Smc6 Structural maintenance of chromosomes protein 6, Rattus norvegicus

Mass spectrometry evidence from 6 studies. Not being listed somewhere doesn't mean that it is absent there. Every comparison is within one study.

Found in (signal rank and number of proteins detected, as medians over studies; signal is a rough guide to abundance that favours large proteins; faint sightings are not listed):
- R28 cells; no. 870 of 4200 (1 study)
- heart primordium; no. 3100 of 7200 (1 study)
- primitive heart tube; no. 3800 of 7100 (1 study)
- INS-1E cells; no. 4600 of 10000 (1 study)
- testis; no. 3700 of 5600 (1 study)

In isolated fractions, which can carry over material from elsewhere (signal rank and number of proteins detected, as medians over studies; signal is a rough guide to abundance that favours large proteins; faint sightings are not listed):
- INS-1E cells, nucleus; no. 1100 of 9300 (1 study)
- L6 myoblasts, membranes; no. 1400 of 6200 (1 study)

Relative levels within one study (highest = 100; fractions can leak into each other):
- fractions of INS-1E cells: nucleus 100, membranes 14, whole 8

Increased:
- colonic epithelial cells isolated from male Wistar Munich rats | bile acid diet (1% w/w, 10 days) vs control diet | 1.4x (n=5)

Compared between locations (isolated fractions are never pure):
- Rattus norvegicus INS-1E cells | nucleus vs total lysate | 11x higher (n=3)